## Mus musculus Gimap4 – GTPase IMAP family member 4

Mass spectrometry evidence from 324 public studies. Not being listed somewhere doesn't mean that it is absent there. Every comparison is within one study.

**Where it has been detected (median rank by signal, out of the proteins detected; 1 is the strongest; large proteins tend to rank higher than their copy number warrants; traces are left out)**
glomerular endothelial cells	no. 20 of 4000 (1 study)
liver endothelial cells	no. 37 of 4100 (1 study)
CD4+ T cells	no. 55 of 6100 (9 studies, middle half 49 to 100)
kidney glomerulus	no. 68 of 8800 (1 study)
glomeruli	no. 72 of 9700 (1 study)
activated splenocytes	no. 53 of 5000 (1 study)
liver sinusoidal endothelial cells	no. 70 of 6500 (1 study)
naive CD8+ T cells	no. 62 of 4700 (2 studies, 53 to 70)
spleen T cells	no. 53 of 3300 (1 study)
splenic CD4+ T cells	no. 51 of 1700 (1 study)
natural killer cells	no. 87 of 4600 (2 studies, 65 to 110)
T cells	no. 100 of 5100 (4 studies, 87 to 380)
T-cell blasts	no. 99 of 4100 (1 study)
peritoneal exudate cells	no. 130 of 4700 (1 study)
naive CD4+ T cells	no. 120 of 3500 (4 studies, 52 to 610)
CD8+ T cells	no. 200 of 6500 (15 studies, middle half 78 to 340)
spleen	no. 250 of 6100 (13 studies, middle half 200 to 600)
activated B cells	no. 280 of 7800 (2 studies, 71 to 500)
cytotoxic T cells	no. 270 of 6600 (5 studies, 230 to 370)
activated CD4+ T cells	no. 240 of 4600 (2 studies, 160 to 320)
spleen B cells	no. 270 of 5900 (2 studies, 170 to 370)
B cells	no. 290 of 6000 (3 studies, 160 to 650)
lung endothelial cells	no. 130 of 900 (1 study)
activated T cells	no. 210 of 2300 (1 study)
marginal zone B cells	no. 330 of 4900 (1 study)
splenic marginal zone B cells	no. 330 of 4900 (1 study)
Th2 cells	no. 420 of 7200 (2 studies, 200 to 650)
glomerulus	no. 340 of 4200 (5 studies, 140 to 450)
lung	no. 520 of 5000 (21 studies, middle half 320 to 730)
γδT17 cells	no. 580 of 6100 (1 study)
thymus	no. 770 of 7800 (3 studies, 590 to 800)
blood myeloid cells	no. 720 of 6000 (1 study)
gonadal adipose tissue	no. 800 of 6400 (1 study)
induced regulatory T cells	no. 610 of 3800 (1 study)
lymph node T cells	no. 880 of 7000 (1 study)
diaphragm	no. 880 of 6100 (1 study)
abscess interface (Mus musculus with Staphylococcus aureus)	no. 550 of 2200 (1 study)
heart endothelial cells	no. 350 of 820 (1 study)
peritoneal mast cells	no. 850 of 4700 (1 study)
Th17 cells	no. 920 of 4600 (2 studies, 420 to 1400)
subcutaneous white adipose tissue	no. 1100 of 6100 (3 studies, 780 to 1600)
forearm bone	no. 1100 of 6400 (1 study)
skeletal muscle endothelial cells	no. 440 of 810 (1 study)
femur	no. 1200 of 6200 (1 study)
lineage-negative bone marrow cells	no. 990 of 4000 (1 study)
bone marrow	no. 1000 of 4400 (4 studies, 930 to 1600)
lung tumor	no. 1100 of 5000 (2 studies, 550 to 1700)
kidney	no. 1200 of 5100 (25 studies, middle half 1000 to 1400)
kidney abscess (Mus musculus with Staphylococcus aureus)	no. 750 of 2100 (1 study)
pelvis	no. 1300 of 6100 (1 study)
heart left ventricle	no. 1200 of 4200 (5 studies, 1100 to 1800)
epididymal white adipose tissue	no. 1400 of 5500 (4 studies, 1100 to 1900)
right atrium	no. 1400 of 5500 (2 studies, 1200 to 1500)
large intestine	no. 1600 of 7300 (1 study)
intestine	no. 1500 of 6000 (4 studies, 1300 to 1800)
left ventricle	no. 1300 of 4700 (6 studies, 1000 to 1700)
right ventricle	no. 1300 of 4800 (4 studies, 1200 to 1400)
calvaria	no. 1300 of 4600 (1 study)
pre-B cells	no. 1000 of 3000 (2 studies, 500 to 1600)
left atrium	no. 1400 of 5300 (2 studies)
Ba/F3 cells	no. 1500 of 5700 (1 study)
heart infarct border zone	no. 1000 of 2900 (1 study)
heart	no. 1200 of 4100 (29 studies, middle half 1100 to 1500)
splenic red pulp macrophages	no. 1600 of 6400 (1 study)
ileum	no. 1300 of 3800 (2 studies, 690 to 1800)
adipose tissue	no. 1700 of 6500 (1 study)
podocytes	no. 1200 of 3500 (1 study)
cardiomyocytes	no. 910 of 1800 (3 studies, 890 to 1100)
kidney cortex	no. 910 of 1800 (1 study)
liver	no. 1600 of 4900 (83 studies, middle half 1200 to 1800)
hepatocellular carcinoma tumor	no. 760 of 1100 (1 study)
brown adipose tissue	no. 1500 of 4500 (10 studies, middle half 1200 to 2000)
subcutaneous adipose tissue	no. 1800 of 6200 (2 studies, 1600 to 2100)
hepatocytes	no. 1700 of 5300 (2 studies, 890 to 2500)
intestinal crypts	no. 1500 of 3800 (2 studies, 1300 to 1700)
gonadal white adipocytes	no. 2100 of 7600 (1 study)
pancreatic islets	no. 1900 of 5700 (4 studies, 1400 to 5300)
liver-recruited macrophages	no. 1700 of 4600 (1 study)
kidney (Mus musculus with Mouse kidney parvovirus)	no. 1200 of 2100 (1 study)
small intestine	no. 2000 of 6000 (2 studies, 1800 to 2200)
visceral adipose tissue	no. 2100 of 6300 (2 studies, 1500 to 2700)
pancreas	no. 2200 of 7000 (3 studies, 1600 to 3300)
tendon	no. 1600 of 3600 (1 study)
ovary	no. 2200 of 6900 (2 studies, 1700 to 2700)
soleus muscle	no. 1800 of 4500 (6 studies, 1300 to 2800)
peripheral nerve	no. 1500 of 2900 (1 study)
muscle-tendon junction	no. 1700 of 3400 (1 study)
dorsal root ganglion	no. 2600 of 7900 (3 studies, 2500 to 3900)
colon	no. 1900 of 3900 (9 studies, middle half 1700 to 2200)
sublingual gland	no. 1900 of 3900 (1 study)
rectus femoris muscle	no. 1600 of 2700 (1 study)
bEnd.3 cells	no. 2300 of 5600 (1 study)
cecum	no. 2000 of 4200 (1 study)
skeletal muscle	no. 1900 of 3800 (8 studies, middle half 1800 to 2000)
stomach	no. 2800 of 7700 (3 studies, 1700 to 4100)
forepaw	no. 1900 of 3500 (1 study)
intestinal epithelial cells	no. 2800 of 7300 (1 study)
quadriceps muscle	no. 2200 of 4200 (2 studies, 1800 to 2500)
AML cells	no. 2500 of 5600 (1 study)
aorta	no. 2200 of 4200 (2 studies)
kidney tubules	no. 2700 of 6100 (2 studies, 2600 to 2800)
lung neutrophils	no. 2200 of 4000 (2 studies, 1500 to 2900)
tibialis anterior muscle	no. 1900 of 3000 (1 study)
brain endothelial cells	no. 2700 of 5500 (3 studies, 1900 to 2800)
embryo head	no. 3100 of 7400 (1 study)
bone marrow pro/pre-B cells	no. 2400 of 4200 (1 study)
muscle	no. 2200 of 3500 (1 study)
proximal colon	no. 2900 of 5900 (1 study)
sciatic nerve	no. 3100 of 6700 (4 studies, 1500 to 3500)
small intestine epithelium	no. 2700 of 4900 (1 study)
submandibular gland	no. 2500 of 3900 (1 study)
distal colon	no. 3200 of 6000 (1 study)
thoracic aorta	no. 3900 of 7900 (1 study)
cardiac outflow tract	no. 3500 of 6200 (1 study)
colon epithelial cells	no. 3800 of 6800 (3 studies, 2400 to 4400)
forebrain	no. 4100 of 7600 (1 study)
brain	no. 4300 of 8300 (2 studies, 4100 to 4500)
paw skin	no. 4100 of 6900 (2 studies, 3900 to 4300)
somites	no. 4700 of 7500 (1 study)
spinal cord macrophages	no. 5100 of 8400 (1 study)
mammary xenograft tumor (Homo sapiens with Mus musculus)	no. 5200 of 8100 (1 study)
blood progenitor cells	no. 5400 of 8300 (1 study)

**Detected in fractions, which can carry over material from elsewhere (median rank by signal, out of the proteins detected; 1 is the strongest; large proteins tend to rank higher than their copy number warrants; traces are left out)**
T-cell blasts, T-cell immunological synaptosomes	no. 180 of 3300 (1 study)
lung, nuclear extract	no. 360 of 7400 (1 study)
T cells, extracellular vesicles	no. 110 of 620 (1 study)
brain endothelial cells, extracellular vesicles	no. 380 of 4900 (1 study)
cytotoxic T cells, culture medium	no. 200 of 1000 (1 study)
T-cell blasts, exosomes	no. 400 of 3100 (1 study)
kidney, nuclear extract	no. 690 of 7200 (1 study)
induced regulatory T cells, cell surface	no. 470 of 2400 (1 study)
lung, soluble fraction	no. 540 of 1900 (1 study)
liver, cytoplasm	no. 1100 of 6600 (1 study)
liver, membranes	no. 940 of 3500 (1 study)
lung, extracellular vesicles	no. 960 of 3600 (1 study)
brain microvessels, microvascular fragments	no. 1600 of 9100 (1 study)
heart left ventricle, soluble fraction	no. 1500 of 5500 (1 study)
liver, nuclear extract	no. 1800 of 6500 (1 study)

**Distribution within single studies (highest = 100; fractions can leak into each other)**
liver 100, kidney 89, brain 19
spleen 100, thymus 11, lung 6, kidney 1
kidney 100, liver 77, brain 17
lung 100, subcutaneous white adipose tissue 23, gonadal adipose tissue 23, kidney 19, down to brain 1

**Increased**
primary B cells from mouse lymph nodes, activated in culture | rapamycin vs no rapamycin, both with anti-IgM + anti-CD40 + IL-4 | 1.6-fold (n=3)
sorted CD45-intermediate B220-intermediate IgM-negative pro- and pre-B cell precursors from bone marrow of mice | leukemia with heterozygous mutant IL7R vs control pro/pre-B cells | 18-fold (n=3)
sorted CD45-intermediate B220-intermediate IgM-negative pro- and pre-B cell precursors from bone marrow of mice | leukemia with homozygous mutant IL7R vs control pro/pre-B cells | 5.1-fold (n=3)
interscapular brown adipose tissue of mice | high-fat diet vs normal chow diet | 1.5-fold (n=4)
distal colon of mice | treated vs untreated | 1.6-fold (n=8)
left ventricle of adult mice | high-fat diet, L-NAME and chronic hypoxia vs standard chow diet | 1.5-fold (n=5)
Lin-negative leukemia stem cells sorted from spleens of leukemic mice | Slc6a6 (TauT) knockout vs wild type | 1.8-fold (n=5)
right ventricle of adult mice | high-fat diet, L-NAME and chronic hypoxia vs standard chow diet | 1.8-fold (n=4)
right ventricle of adult mice | chronic hypoxia vs standard chow diet (normoxia) | 1.7-fold (n=4)
right ventricle of adult mice | chronic hypoxia added to high-fat diet and L-NAME vs high-fat diet and L-NAME alone | 1.7-fold (n=5)
spleen of C57BL/6J mice | 4 weeks vs 1 week of age | 2.6-fold (n=10)

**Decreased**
primary B cells from mouse lymph nodes, activated in culture | LPS + IL-4 stimulation vs naive | 1.7-fold (n=3)
primary B cells from mouse lymph nodes | activated vs naive | 3.2-fold (n=3)
CD19+ B cells sorted from lymph nodes of adult C57BL/6 mice | LPS and IL-4 (24 h) vs naive | 1.6-fold (n=3)
B cells purified from lymph nodes of adult C57BL/6 mice | anti-CD40 (40 h) vs naive | 1.6-fold (n=3)
B cells purified from lymph nodes of adult C57BL/6 mice | anti-CD40 + IL-4 (40 h) vs naive | 2-fold (n=3)
B cells purified from lymph nodes of adult C57BL/6 mice | anti-IgM (40 h) vs naive | 3.9-fold (n=3)
B cells purified from lymph nodes of adult C57BL/6 mice | anti-IgM + anti-CD40 (40 h) vs naive | 2.9-fold (n=3); this study has 2 more such comparisons
membrane fraction of bone marrow cells from INR leukemic mice cultured ex vivo | methyl beta-cyclodextrin (24 h) vs vehicle | 1.8-fold (n=3)
primary CD4+ T cells from mice transduced with a Foxk1 vector vs primary CD4+ T cells from mice transduced with an empty vector | FOXK1 overexpression vs empty vector, both activated with CD3/CD28 for 24 h | 1.7-fold (n=4)
primary CD4+ T cells from mice transduced with an empty vector | CD3/CD28 activation for 24 h vs non-stimulated, empty vector | 1.9-fold (n=4)
primary CD4+ T cells from mice transduced with an empty vector | CD3/CD28 activation for 48 h vs non-stimulated, empty vector | 3-fold (n=4)
CD8+ T cells from mouse spleen expanded ex vivo | CpG ODN 1668 vs vehicle control | 1.8-fold (n=5)
CD8+ T cells from wild-type mice | CD3/CD28 stimulation for 48 h vs not stimulated, Foxk1 knockout | 3.2-fold (n=4)
epididymal visceral white adipose tissue of mice | 8 weeks high-fat diet vs 8 weeks regular chow | 2.1-fold (n=5)
epididymal visceral white adipose tissue of mice | 4 weeks high-fat diet then 4 weeks chow vs 8 weeks regular chow | 2-fold (n=5)
medium conditioned for 24 h by gonadal white adipose tissue adipocytes from high-fat-diet-fed mice | medium from Atg7 knockout adipocytes vs medium from wild type adipocytes, both on high-fat diet | 3.5-fold (n=4)
NP-40 soluble fraction of left ventricles of 14-17 week old mice | Rbm20 P635L knock-in vs wild type | 1.4-fold (n=6)
inguinal white adipose tissue of adult male C57BL/6J mice | high-fat diet-induced obesity vs chow-fed control | 1.6-fold (n=5)
laser-microdissected villi of the ileum of adult C57BL mice | alcohol-containing diet vs pair-fed control diet | 5.5-fold (n=7)
lung tissue of mice | bleomycin vs saline, in Vcan heterozygous mice | 1.7-fold (n=3)
naive CD4+ T cells purified from spleens of mice | 24 h activation with anti-CD3/CD28 vs resting, young mice | 2.3-fold (n=3)
primary hepatocytes isolated from liver of adult male C57BL/6NTac mice and 2D-cultured vs liver of adult male C57BL/6NTac mice | 24 h 2D culture of primary hepatocytes vs whole liver | 2.3-fold (n=8)

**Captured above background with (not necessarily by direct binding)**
Strep-Tactin pull-downs from short-term expanded primary CD4+ T cells of mice | CD5-OST pull-down vs wild-type control pull-down, anti-CD3 and anti-CD4 stimulation for 30 s | 2.1-fold (n=3)
Strep-Tactin pull-downs from short-term expanded primary CD4+ T cells of mice | CD5-OST pull-down vs wild-type control pull-down, anti-CD3 and anti-CD4 stimulation for 300 s | 3.7-fold (n=3)
PIP-bead pull-downs from mouse CD4+ T cells | PI(4,5)P2 beads vs control beads | quantified only in PI(4,5)P2 (n=2)

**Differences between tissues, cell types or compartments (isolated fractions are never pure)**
Mus musculus | isolated brain endothelial cells vs full brain tissue | quantified only in Brain endothelial cells (n=4)
Mus musculus | dorsal spinal cord vs dorsal root ganglia | quantified only in DRG (n=6)
Mus musculus | villi vs crypts, both pair-fed | 3.7-fold higher (n=7)
Mus musculus | kidney vs brain | 4.6-fold higher (n=2)
Mus musculus | kidney vs brain | 5.8-fold higher (n=2)
Mus musculus nuclear extract | kidney vs liver, ZT4 | 4.2-fold higher (n=3)
Mus musculus nuclear extract | kidney vs liver, ZT7 | 3.1-fold higher (n=3)
heart tissue of mice | left atrium vs left ventricle | 1.7-fold lower (n=3)
Mus musculus | liver vs brain | 5.3-fold higher (n=2)
Mus musculus | liver vs brain | 4.5-fold higher (n=2)
Mus musculus | lung vs kidney | 30-fold higher (n=3)
Mus musculus nuclear extract | lung vs liver, ZT7 | 4.9-fold higher (n=3)
Mus musculus | mesangial cells vs endothelial cells | 150-fold lower (n=5)
Mus musculus | sorted mast cells vs total peritoneal exudate cells | 2.7-fold lower (n=6)
Mus musculus | podocytes vs endothelial cells | 70-fold lower (n=5)
Mus musculus T-cell blasts | exosomes vs parental cell lysate | 2.1-fold lower (n=3)
Mus musculus | thymus vs spleen | 11-fold lower (n=3)